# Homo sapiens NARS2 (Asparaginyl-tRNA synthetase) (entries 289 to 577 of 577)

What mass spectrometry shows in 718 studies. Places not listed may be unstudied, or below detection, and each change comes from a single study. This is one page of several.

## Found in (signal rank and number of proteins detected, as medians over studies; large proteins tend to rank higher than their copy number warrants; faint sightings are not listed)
- HPAF-II cells | #2800 of 4900 (1 study)
- melanoma | #3400 of 7300 (3 studies, 2700 to 4000)
- IMR-90 cells | #3400 of 7500 (1 study)
- LP-1 cells | #3600 of 8100 (1 study)
- KMS-34 cells | #2700 of 4700 (1 study)
- nasal epithelium ALI culture (Homo sapiens with Severe acute respiratory syndrome coronavirus 2) | #2600 of 4300 (1 study)
- articular chondrocytes | #3400 of 7200 (1 study)
- jejunal enteroids | #3300 of 6700 (1 study)
- neuroblastoma cells | #2500 of 3800 (1 study)
- foreskin fibroblasts | #3400 of 7200 (1 study)
- temporal cortex | #2800 of 4800 (2 studies, 2400 to 3100)
- cerebellum | #2400 of 3600 (2 studies, 2200 to 2600)
- MIA PaCa-2 cells | #3200 of 6500 (6 studies, 2000 to 4200)
- SK-BR-3 cells | #3000 of 5600 (1 study)
- Mono-Mac-6 cells | #3100 of 6000 (1 study)
- CuFi-5 cells | #2400 of 3700 (1 study)
- SK-OV-3 cells | #2800 of 4900 (2 studies, 2700 to 2900)
- hepatocyte spheroids | #2400 of 3400 (2 studies, 2200 to 2500)
- EA.hy926 cells | #3600 of 7900 (2 studies, 2800 to 4400)
- MDA-MB-468 cells | #3200 of 6200 (4 studies, 2200 to 3500)
- LX-2 cells | #3500 of 7300 (2 studies, 3100 to 3800)
- HCT-15 cells | #3000 of 5400 (1 study)
- stem cell-derived cardiomyocyte aggregates | #2600 of 4000 (1 study)
- NCI-H1975 cells | #3700 of 7900 (1 study)
- SK-MEL-239 cells | #2800 of 4700 (1 study)
- JHOC-5 cells | #3400 of 6900 (2 studies, 2400 to 4500)
- QBI-293 cells | #3400 of 7000 (1 study)
- MOLT-4 cells | #3100 of 5600 (2 studies, 2600 to 3600)
- Hs 578T cells | #3100 of 5600 (2 studies, 3000 to 3200)
- SK-HEP-1 cells | #2500 of 3600 (1 study)
- bone marrow plasma cells | #2900 of 4900 (2 studies, 2700 to 3200)
- PL-21 cells | #3200 of 5700 (1 study)
- skeletal muscle | #2800 of 4400 (2 studies, 2500 to 3000)
- Huh7 xenograft tumor (Homo sapiens with Mus musculus) | #2800 of 4400 (1 study)
- OECM-1 cells | #3400 of 6700 (1 study)
- 1BR3-hTERT cells | #3600 of 7400 (1 study)
- dermal fibroblasts | #3600 of 7500 (2 studies, 2800 to 4500)
- EBC-1 cells | #3500 of 7100 (1 study)
- WM239A cells | #3600 of 7200 (1 study)
- HMy2.C1R cells | #3700 of 7700 (1 study)
- right atrial appendage | #2600 of 3900 (1 study)
- HFFF2 cells (Homo sapiens with Human betaherpesvirus 5) | #3500 of 6800 (1 study)
- A375 cells | #3300 of 6000 (9 studies, middle half 3100 to 3600)
- perirhinal cortex | #3000 of 4900 (1 study)
- peripheral blood mononuclear cells | #3300 of 5900 (3 studies, 2000 to 3700)
- liver sinusoidal endothelial cells | #3500 of 6800 (1 study)
- right atrium | #3100 of 5300 (1 study)
- U251 cells | #3500 of 6600 (2 studies, 3100 to 3800)
- HSMM-C3 cells | #2700 of 4100 (1 study)
- naive T cells | #3100 of 5400 (1 study)
- iPSC-derived dopaminergic neurons | #4000 of 8800 (1 study)
- OCI-AML2 cells | #3300 of 6100 (1 study)
- SUM159PT cells | #3600 of 7200 (1 study)
- A2780 cells | #3700 of 7300 (3 studies, 3300 to 4600)
- LNCaP AI cells | #3500 of 6700 (1 study)
- colon | #2900 of 4400 (3 studies, 2400 to 3500)
- DU145 cells | #3400 of 6200 (2 studies, 2700 to 4100)
- THP-1 cells | #3300 of 6000 (3 studies, 2100 to 3900)
- left atrium | #3100 of 5300 (1 study)
- A549-ACE2 cells (Homo sapiens with Severe acute respiratory syndrome-related coronavirus) | #3300 of 5700 (1 study)
- skull bone marrow | #2800 of 4300 (1 study)
- pancreatic tumor | #3900 of 8200 (2 studies, 3600 to 4200)
- BT-474 cells | #3400 of 6100 (3 studies, 3300 to 3600)
- NCI-H2030 cells | #3400 of 6200 (1 study)
- skin | #3100 of 5000 (2 studies, 2700 to 3500)
- DAOY cells | #3400 of 5900 (2 studies)
- cancer-associated fibroblasts | #3600 of 6700 (2 studies, 3100 to 4100)
- pelvis | #3200 of 5400 (1 study)
- OCI-AML5 cells | #3400 of 5900 (1 study)
- SW1990 cells | #3700 of 7000 (1 study)
- memory T cells | #3300 of 5500 (1 study)
- blastocyst | #3300 of 5800 (1 study)
- A549-ACE2 cells | #3300 of 5700 (3 studies, 3300 to 3400)
- GSC456 glioblastoma stem cells | #3700 of 7000 (1 study)
- organotypic epidermis | #3600 of 6700 (1 study)
- CD4+CCR6+ T cells | #3100 of 5000 (1 study)
- SaOS-2 cells | #3700 of 7000 (1 study)
- CD34+ hematopoietic stem/progenitor cells | #3700 of 7000 (1 study)
- HEK293T cells (Homo sapiens with Severe acute respiratory syndrome coronavirus 2) | #3200 of 5200 (1 study)
- MM.1S cells | #3600 of 6400 (6 studies, 2700 to 4400)
- kidney organoids | #2900 of 4200 (1 study)
- LS180 cells | #4700 of 11000 (1 study)
- MUTZ-3 cells | #2900 of 4200 (1 study)
- A549-ACE2 cells (Homo sapiens with Severe acute respiratory syndrome coronavirus 2) | #3400 of 5700 (3 studies, 3200 to 3500)
- iPSC-derived myoblasts | #3400 of 5700 (1 study)
- brain microvascular endothelial cells | #3700 of 6500 (2 studies, 3100 to 4200)
- ovarian carcinoma | #3000 of 4400 (1 study)
- A549 cells (Homo sapiens with Severe acute respiratory syndrome coronavirus 2) | #3500 of 6000 (2 studies, 3000 to 4100)
- ML-2 cells | #3500 of 5800 (1 study)
- HCCLM3 cells | #3500 of 5800 (1 study)
- NIH:OVCAR-3 cells | #3200 of 4900 (1 study)
- HUVEC | #4200 of 8500 (3 studies, 4100 to 4600)
- SK-N-BE(2)-C cells | #3200 of 4700 (1 study)
- Ewing sarcoma cells | #3900 of 7300 (1 study)
- synovial fibroblasts | #3600 of 6000 (1 study)
- iPSC-derived midbrain progenitor cells | #3800 of 6700 (1 study)
- ES-2 cells | #3200 of 4800 (1 study)
- A549-hACE2 cells (Homo sapiens with Severe acute respiratory syndrome coronavirus 2) | #3800 of 6700 (1 study)
- pancreatic cancer cells | #3700 of 6300 (3 studies, 2600 to 3800)
- HFFF-TERT fibroblasts (Homo sapiens with human cytomegalovirus) | #4000 of 7300 (1 study)
- cardiac endothelial cells | #4300 of 8400 (1 study)
- MDA-MB-231 cells | #3900 of 6900 (8 studies, middle half 3500 to 5200)
- umbilical vein endothelial cells | #3700 of 6200 (2 studies, 3400 to 4000)
- T47D cells | #3600 of 5900 (3 studies, 2500 to 4000)
- HFF-1 cells | #4000 of 7200 (2 studies, 3500 to 4400)
- skin organoid epidermis | #3900 of 7100 (1 study)
- osteosarcoma cells | #3900 of 7100 (1 study)
- Ishikawa cells | #3900 of 6800 (1 study)
- pericytes | #3800 of 6500 (1 study)
- A549-hACE2 cells | #3900 of 6700 (1 study)
- pluripotent stem cells | #3500 of 5600 (1 study)
- T cells | #3400 of 5100 (1 study)
- HFFF-TERT fibroblasts (Homo sapiens with Human betaherpesvirus 5) | #4000 of 7000 (2 studies, 3200 to 4700)
- exocrine pancreas parenchyma | #3600 of 5900 (1 study)
- LM3 cells | #3400 of 5300 (1 study)
- kidney endothelial cells | #4400 of 8500 (1 study)
- THP-1 macrophages | #3500 of 5500 (2 studies, 3400 to 3700)
- LPS141 cells | #3900 of 6600 (1 study)
- brain endothelial cells | #4400 of 8500 (1 study)
- breast | #3700 of 5900 (1 study)
- cerebral cortex | #3600 of 5600 (3 studies, 3100 to 3800)
- lung endothelial cells | #4400 of 8500 (1 study)
- fibroblasts (Homo sapiens with Murine respirovirus) | #4100 of 7300 (1 study)
- hTERT RPE-1 cells | #4200 of 7800 (2 studies, 3400 to 5100)
- colorectal cancer organoids | #3800 of 6300 (2 studies, 3400 to 4200)
- glioblastoma cells | #4100 of 7200 (3 studies, 3800 to 5300)
- HFF-1 cells (Homo sapiens with Human betaherpesvirus 5) | #3500 of 5100 (1 study)
- CD8+ CAR-T cells | #3900 of 6400 (1 study)
- blood outgrowth endothelial cells | #4400 of 8300 (1 study)
- lung tumor | #4000 of 6800 (2 studies, 4000 to 4100)
- A375R cells | #3700 of 5600 (1 study)
- HUVEC-CS cells | #3800 of 5900 (1 study)
- A431 cells | #4400 of 8000 (2 studies, 4100 to 4800)
- iPSC-derived macrophages | #4200 of 7200 (2 studies, 3400 to 5000)
- thoracic aorta | #4100 of 6800 (1 study)
- monocyte-derived macrophages | #3800 of 5800 (4 studies, 1600 to 4300)
- HFFF-TERT fibroblasts | #4100 of 6900 (2 studies, 3800 to 4500)
- pancreatic neuroendocrine neoplasm | #4200 of 7000 (1 study)
- AC16 cells | #4000 of 6500 (2 studies, 3800 to 4300)
- renal proximal tubular epithelial cells (Homo sapiens with BK polyomavirus) | #4000 of 6400 (1 study)
- NCI-H292 cells | #3900 of 6000 (1 study)
- 1321N1 cells | #5200 of 11000 (1 study)
- NCI-H1568 cells | #4200 of 7200 (1 study)
- iPSC-derived astrocytes (Homo sapiens with JC polyomavirus) | #4400 of 7600 (1 study)
- BLM cells | #4400 of 7700 (1 study)
- metastatic pancreatic ductal adenocarcinoma tumor | #4200 of 7000 (1 study)
- hepatic stellate cells | #4100 of 6400 (1 study)
- endothelial colony forming cells | #4600 of 8300 (1 study)
- glioma stem cells | #4700 of 8500 (2 studies, 3900 to 5500)
- hippocampal graft (Homo sapiens with Mus musculus) | #4400 of 7600 (1 study)
- pericytes (Homo sapiens with Human immunodeficiency virus 1 with Severe acute respiratory syndrome coronavirus 2) | #4100 of 6500 (1 study)
- bronchial epithelial cells | #3800 of 5500 (1 study)
- giant cell tumor of bone cells | #4300 of 7000 (1 study)
- pericytes (Homo sapiens with Severe acute respiratory syndrome coronavirus 2) | #4100 of 6500 (1 study)
- iPSC-derived endothelial cells | #4200 of 6700 (1 study)
- liver endothelial cells | #4700 of 8400 (1 study)
- renal proximal tubular epithelial cells | #4100 of 6400 (1 study)
- HFFF-TERT fibroblasts (Homo sapiens with Vaccinia virus) | #4300 of 6900 (2 studies, 4000 to 4700)
- tumor | #4100 of 6200 (1 study)
- bone marrow mesenchymal stromal cells | #4000 of 5800 (1 study)
- prefrontal cortex | #4900 of 8500 (1 study)
- aortic endothelial cells | #4900 of 8600 (1 study)
- SK-MEL-147 cells | #4800 of 8000 (1 study)
- mammary xenograft tumor (Homo sapiens with Mus musculus) | #4800 of 8100 (1 study)
- placenta barrier model | #4500 of 7000 (1 study)
- HPAC cells | #4300 of 6100 (1 study)
- Flp-In T-REx 293 cells | #5000 of 8300 (1 study)
- microglia | #4700 of 7200 (1 study)
- OPM-2 cells | #5100 of 8100 (1 study)
- mesenchymal stem cells | #4700 of 6800 (1 study)
- THP-1 macrophages (Homo sapiens with Vaccinia virus) | #4900 of 7200 (1 study)
- BT-549 cells | #4900 of 7200 (2 studies, 4800 to 4900)
- cultured breast cell line | #4800 of 6900 (1 study)
- osteoblasts | #4900 of 7100 (1 study)
- bone marrow mesenchymal stem cells | #4900 of 7100 (1 study)
- lentoid bodies | #5500 of 8700 (1 study)
- LM2 cells | #5200 of 7400 (1 study)

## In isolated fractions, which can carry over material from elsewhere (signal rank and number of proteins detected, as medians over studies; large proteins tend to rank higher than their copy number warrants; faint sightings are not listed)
- SH-SY5Y cells, mitochondria | #310 of 3000 (1 study)
- RT4 cells, amyloid fraction | #270 of 1300 (1 study)
- brain microvascular endothelial cells, extracellular vesicles | #540 of 2900 (1 study)
- HAP1 cells, mitochondria | #600 of 2700 (1 study)
- K562 cells, mitochondria soluble fraction | #600 of 2200 (1 study)
- HEK293T cells, mitochondria | #680 of 2800 (3 studies, 320 to 730)
- U2OS cells, mitochondria-enriched membranes | #840 of 3900 (1 study)
- U2OS cells, mitochondrial membranes | #890 of 3600 (1 study)
- HEK293 cells, mitochondria | #1200 of 4800 (4 studies, 260 to 1800)
- PC-3 cells, membranes | #1200 of 4600 (1 study)
- HCT116 cells, nucleus | #1400 of 4700 (1 study)

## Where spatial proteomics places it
- mitochondrion | U2OS cells, Flp-In 293 cells, MRC-5 cells, fibroblasts, HFFF2 cells, liver, HEK293 cells, SGBS adipocytes, THP-1 cells, iNeurons, iPSC-CMs, A549 cells

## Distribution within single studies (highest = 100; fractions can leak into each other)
- biliary tract cancer cell lines 100, thyroid cancer cells 39, liver cancer cell lines 34, ovary cancer cell lines 33, down to autonomic ganglia cancer cell lines 14
- hepatocytes 100, Kupffer cells 18, liver sinusoidal endothelial cells 14, hepatic stellate cells 10
- ME-1 cells 100, HL-60 cells 81, RS4;11 cells 62, SET-2 cells 43, down to THP-1 cells 8
- SK-MEL-3 cells 100, G-361 cells 56, SH-4 cells 49, SK-MEL-1 cells 48, down to RPMI-7951 cells 24
- TMD5 cells 100, MHH-CALL-4 cells 64, SEM cells 62, Kasumi-10 cells 56, down to DND-41 cells 26
- TT cells 100, KYSE-270 cells 27, SU.86.86 cells 26, COR-L24 cells 16
- Jurkat cells 100, HEK293T cells 72, CAL-33 cells 49, SK-N-AS cells 37
- HepG2 cells 100, HuH-1 cells 98, PLC/PRF/5 cells 73, SNU-182 cells 63, down to PH5CH hepatocytes 32
- K562 cells 100, NCI-H1975 cells 91, SK-MEL-2 cells 82, Jurkat cells 72, down to NCI-H2030 cells 36
- PANC-1 cells 100, AsPC-1 cells 78, Panc 10.05 cells 61, MIA PaCa-2 cells 36, down to HPAC cells 22
- HepG2 cells 100, HuH-1 cells 98, PLC/PRF/5 cells 73, SNU-182 cells 62, down to PH5CH-LTm cells 22
- GIN28 cells membranes 100, astrocytes membranes 79, GIN31 cells membranes 72, GIN8 cells membranes 50
- OVSAHO cells 100, KURAMOCHI cells 71, JHOC-5 cells 67, CaOV3 cells 65, down to A2780 cells 35
- gastric tumor tissue 100, gastric tumor tissue immune cells 15
- fractions of neural stem cells: cytosol 100, whole 80, nucleus 28
- fractions of MDA-MB-231 cells: motile vesicles 100, blebbisomes 45, large extracellular vesicles 27, small extracellular vesicles 20

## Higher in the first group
- human 22Rv1 prostate cancer cells vs human RWPE-1 benign prostate epithelial cells | 22Rv1 prostate cancer cells vs benign RWPE-1 cells, both in MEM | 2× (n=3)
- 10-week cortical organoids differentiated from human induced pluripotent stem cells vs human induced pluripotent stem cells (UCLiOO017-A-1 line) | cortical organoids (IDMA medium) vs undifferentiated iPSCs | 2× (n=3)
- 10-week cortical organoids differentiated from human induced pluripotent stem cells vs human induced pluripotent stem cells (UCLiOO017-A-1 line) | cortical organoids (BrainPhys medium) vs undifferentiated iPSCs | 1.9× (n=3)
- normal human dermal fibroblasts cultured in vitro | conversion into adipocyte-like cells vs non-converted fibroblasts | quantified only in Adipocyte-like (n=6)
- adipocytes differentiated in culture from stromal vascular fraction cells of human subcutaneous adipose tissue | rosiglitazone vs solvent control | 2.4× (n=7)
- human EW-1 Ewing sarcoma cells with doxycycline-inducible EWSR1-FLI1 shRNA | doxycycline-induced EWSR1-FLI1 knockdown vs untreated | 1.5× (n=3)
- differentiated human HepaRG liver cells | 10 µM tebufenpyrad vs DMSO, 24 h | 1.8× (n=3)
- human HMC3 microglial cells | narciclasine (24 h) vs DMSO | 1.8× (n=3)
- human HMC3 microglial cells | Torin2 (24 h) vs DMSO | 1.9× (n=3)
- human hiPSC-derived Ngn2-induced neurons vs human hiPSCs | Ngn2-induced neurons (18 days) vs hiPSCs | 2.1× (n=2)
- day-12 induced neurons derived from human H9 embryonic stem cells | ATG12 knockout vs wild type | 1.4× (n=3)
- human iPSC-derived NGN2-induced glial-free excitatory neurons (igNeurons) differentiated from iPSCs | 9 days of differentiation vs undifferentiated iPSCs | 1.9× (n=3)
- human iPSC-derived NGN2-induced glial-free excitatory neurons (igNeurons) differentiated from iPSCs | day 40 neurons vs undifferentiated iPSCs | 3.4× (n=3)
- human iPSC-derived cells carrying doxycycline-inducible NGN2, cultured feeder-free | day 7 of neuronal induction vs undifferentiated iPSCs | 1.9× (n=3)
- human iPSC-derived cells carrying doxycycline-inducible NGN2, cultured feeder-free | day 14 of neuronal induction vs undifferentiated iPSCs | 2× (n=3)
- human induced pluripotent stem cells 201B7 vs human dermal fibroblasts HDF1388 in culture | iPSC 201B7 vs parental dermal fibroblasts | 2.5× (n=3)
- human KOLF2.1J iPSCs differentiated into neurons in culture | day 7 of neuronal differentiation vs undifferentiated iPSCs | 1.7× (n=5)
- human KOLF2.1J iPSCs differentiated into neurons in culture | day 10 of neuronal differentiation vs undifferentiated iPSCs | 1.7× (n=5)
- human KOLF2.1J iPSCs differentiated into neurons in culture | day 14 of neuronal differentiation vs undifferentiated iPSCs | 1.7× (n=5)
- human KOLF2.1J iPSCs differentiated into neurons in culture | day 21 of neuronal differentiation vs undifferentiated iPSCs | 1.7× (n=5)
- human KOLF2.1J iPSCs differentiated into neurons in culture | day 28 of neuronal differentiation vs undifferentiated iPSCs | 1.8× (n=5)
- human NGN3-inducible iPSC-derived neurons (NGN3m line) differentiated in culture | day 5 vs day 0 of doxycycline-induced NGN3 differentiation | 1.6× (n=3)
- immortalized human KM155C25 skeletal muscle satellite cells | differentiation day 2 (48 h) vs proliferating myoblasts (day -1) | 1.3× (n=3)
- immortalized human KM155C25 skeletal muscle satellite cells | differentiation day 3 (72 h) vs proliferating myoblasts (day -1) | 1.5× (n=3)
- immortalized human KM155C25 skeletal muscle satellite cells | differentiation day 4 (96 h) vs proliferating myoblasts (day -1) | 1.6× (n=3)
- human LNCaP prostate cancer cells vs human RWPE-1 benign prostate epithelial cells | LNCaP prostate cancer cells vs benign RWPE-1 cells, both in MEM | 3.5× (n=3)
- human LNCaP cells | compound T (48 h) vs DMSO | 1.5× (n=3)
- human LX2 hepatic stellate cells | A-83-01 vs no inhibitor, both with TGFb | 1.6× (n=3)
- human MCF-7 breast cancer cells FACS-sorted from 3D spheroids | co-culture with neural progenitor cells vs spheroids alone | 1.6× (n=4)
- human MHH-ES-1 Ewing sarcoma cells with doxycycline-inducible EWSR1-FLI1 shRNA | doxycycline-induced EWSR1-FLI1 knockdown vs untreated | 1.7× (n=3)
- human MIA PaCa-2 pancreatic cancer cells | JPH203 vs untreated | 1.5× (n=3)
- pancreatic cells differentiated in vitro from human embryonic stem cell line HUES8 | day 59 duct-like organoids vs day 13 pancreatic progenitors | 1.4× (n=3)
- human PC3 prostate cancer cells vs human RWPE-1 benign prostate epithelial cells | PC3 prostate cancer cells vs benign RWPE-1 cells, both in MEM | 2× (n=3)
- human RC-K8 lymphoma cell clones | ZNF217 knockout vs wild type | 1.5× (n=4)
- human ReNcell neural stem cells differentiated into neurons | day 18 vs day 0 of neuronal induction, 3D culture | 1.5× (n=2)
- primary human retinal endothelial cells | miR-143 mimic vs scrambled control miRNA | 2.9× (n=4)
- human SH-SY5Y neuroblastoma cells | retinoic acid in 10% FBS for 6 days vs undifferentiated | 1.7× (n=3)
- human SH-SY5Y neuroblastoma cells | retinoic acid then retinoic acid plus TPA in 10% FBS for 6 days vs undifferentiated | 1.7× (n=3)
- human SH-SY5Y neuroblastoma cells | differentiation for 10 days vs undifferentiated, wild type | 1.8× (n=3)
- PMA-differentiated human THP-1 macrophages | MVA infection (12 h) vs mock-infected (12 h) | 1.6× (n=2)
- PMA-differentiated human THP-1 macrophages | MVA infection with cytosine arabinoside (12 h) vs mock-infected (12 h) | 1.5× (n=2)

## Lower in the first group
- human A1847 ovarian cancer cells | dBET6-resistant vs parental | 1.7× (n=4)
- human A375 melanoma cells | gemcitabine (20 nM, 24 h) vs untreated | 1.5× (n=3)
- primary B cells isolated from human peripheral blood and cultured | EBV infection (4 days) vs uninfected | 1.3× (n=3)
- primary B cells isolated from human peripheral blood and cultured | EBV infection (7 days) vs uninfected | 1.4× (n=3)
- primary B cells isolated from human peripheral blood and cultured | EBV infection (14 days) vs uninfected | 1.3× (n=3)
- primary B cells isolated from human peripheral blood and cultured | EBV infection (28 days) vs uninfected | 1.4× (n=3)
- engineered cardiac microtissues from human embryonic stem cell-derived cardiomyocytes and fibroblasts | hESC-macrophage engraftment vs no macrophages, day 3 | 2× (n=7)
- engineered cardiac microtissues from human embryonic stem cell-derived cardiomyocytes and fibroblasts | hESC-macrophage engraftment vs no macrophages, day 14 | 1.6× (n=9)
- primary human coronary artery endothelial cells cultured for 7 days | 1% O2 vs 20% O2 for 7 days | 2.4× (n=5)
- human EW-3 Ewing sarcoma cells with doxycycline-inducible EWSR1-ERG shRNA | doxycycline-induced EWSR1-ERG knockdown vs untreated | 1.7× (n=3)
- human HT-1080 fibrosarcoma cells | elesclomol with CuCl2 vs vehicle (DMSO) | 1.4× (n=3)
- human iPSC-derived endothelial cells vs human induced pluripotent stem cells | iPSC-derived endothelial cells (day 21) vs undifferentiated iPSCs | 2.1× (n=3)
- human jejunal enteroids derived from adult stem cells | apical-out suspension culture vs Matrigel culture, both in differentiation medium for 6 days | 1.5× (n=4)
- human K029A melanoma cells | chronic BRAF-inhibitor resistant vs parental, both DMSO-treated | 3.6× (n=3)
- human MCF7 breast cancer cells | long-term estrogen-deprived (LTED) vs parental, both serum-starved and unstimulated | 1.7× (n=3)
- human MCF7 breast cancer cells | tamoxifen-resistant (TAMR) vs parental, both serum-starved and unstimulated | 1.7× (n=3)
- human MCF7 breast cancer cells | long-term estrogen-deprived (LTED) cells in their own estrogen-free medium vs parental cells in normal medium | 1.8× (n=3)
- human MCF7 breast cancer cells | long-term estrogen deprivation vs parental regular medium | 1.5× (n=3)
- human MDA-MB-231 triple-negative breast cancer cells | TR-57 (150 nM, 48 h) vs DMSO vehicle | 2.3× (n=11)
- human induced pluripotent stem cell-derived retinal pigment epithelium monolayers | 48 h after enzymatic dissociation vs undissociated monolayer | 1.3× (n=3)
- human RPE1 cells arrested in G1 with palbociclib | palbociclib alone (enlarged) vs palbociclib plus Torin1 for 6 days | 1.7× (n=3)
- human UM-Chor1 chordoma cells expressing Cas9 | TBXT-inhibiting DARPin D4 vs control DARPin E3_5, both with non-targeting sgRNA | 1.7× (n=3)
- human UM-Chor1 chordoma cells expressing Cas9 | TBXT-inhibiting DARPin D4 vs control DARPin E3_5, both with IGFBP3 knockout | 1.8× (n=3)
- human WI-38 fibroblast cells | aging vs control | 1.7×

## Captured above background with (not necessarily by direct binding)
- streptavidin pull-downs of biotinylated proteins from human HEK293 cells expressing split-TurboID constructs | RAB5C-SAMM50 split-TurboID vs SAMM50 C-terminal half alone, steady state | quantified only in RAB5C-SAMM50 split (n=3)
- GFP-Trap pull-downs from human HEK293 cells overexpressing EGFP-tagged constructs | EGFP-MAST1 truncation mast27 pull-down vs EGFP alone | quantified only in MAST1 trunc 27 (n=3)
- GFP-Trap pull-downs from human HEK293 cells overexpressing EGFP-tagged constructs | EGFP-MAST1 truncation mast116 pull-down vs EGFP alone | quantified only in MAST1 trunc 116 (n=3)
- GFP-Trap pull-downs from human HEK293 cells overexpressing EGFP-tagged constructs | EGFP-MAST1 truncation mast168 pull-down vs EGFP alone | quantified only in MAST1 trunc 168 (n=3)
- Strep-Tactin pull-downs from human HEK293T cell lysate | H1.2 pull-down vs empty beads | quantified only in H1.2 (n=3)
- Strep-Tactin pull-downs from human HEK293T cell lysate | ubiquitin pull-down vs empty beads | quantified only in ubiquitin (n=3)
- streptavidin pull-downs of biotinylated proteins from human HEK293 T-REx cells expressing miniTurboID-V5 | PRICKLE3 miniTurboID vs miniTurboID alone | 3.4× (n=5)

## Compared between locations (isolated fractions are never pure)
- Homo sapiens CD4+ T cells | membrane/organelle fraction vs cytosol, resting cells | 3.6× higher (n=3)
- Homo sapiens | foreskin fibroblasts vs HS980 embryonic stem cells | 1.3× lower (n=3)
- Homo sapiens | hepatic stellate cells vs hepatocytes | 8.8× lower (n=3)
- Homo sapiens | HepG2 cells vs PH5CH hepatocytes | 3.1× higher (n=3)
- Homo sapiens | HUVECs vs iPSCs | 2.2× lower (n=3)
- Homo sapiens | KURAMOCHI vs NIHOVCAR3 cells | 1.8× higher (n=6)
- Homo sapiens | liver sinusoidal endothelial cells vs hepatocytes | 5.7× lower (n=3)
- extracellular vesicles from human MDA-MB-231 breast cancer cells | MoVes vs small EVs | 5.1× higher (n=3)
- human neural stem cells | nucleus vs whole cell input | 2.9× lower (n=4)
- human neural stem cells | nucleus vs cytosol | 3.6× lower (n=4)
- Homo sapiens skeletal muscle | type II vs type I fibers, before training | 1.7× lower (n=12)

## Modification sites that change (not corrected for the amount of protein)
- K111 acetylation (Q96I59): human HAP1 cells | MS-275 (3 µM, 24 h) vs untreated | 1.4× higher (n=3)